AGPAT1 1-acyl-sn-glycerol-3-phosphate acyltransferase alpha in Bos taurus

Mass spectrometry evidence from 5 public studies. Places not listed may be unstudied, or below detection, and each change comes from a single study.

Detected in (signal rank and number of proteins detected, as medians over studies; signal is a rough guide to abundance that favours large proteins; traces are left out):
  yogurt (microbial community with Bos taurus) — no. 66 of 580 (1 study)
  cottage cheese (microbial community with Bos taurus) — no. 100 of 700 (1 study)
  milk — no. 78 of 280 (2 studies, 60 to 97)
  Brie cheese (microbial community with Bos taurus) — no. 190 of 1400 (1 study)
  sour cream (microbial community with Bos taurus) — no. 110 of 400 (1 study)
  milk somatic cells — no. 530 of 1500 (1 study)
  kidney — no. 2000 of 5200 (1 study)

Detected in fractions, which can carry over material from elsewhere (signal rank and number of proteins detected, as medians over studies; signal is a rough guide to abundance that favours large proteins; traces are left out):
  infant formula, extracellular vesicles — no. 130 of 480 (1 study)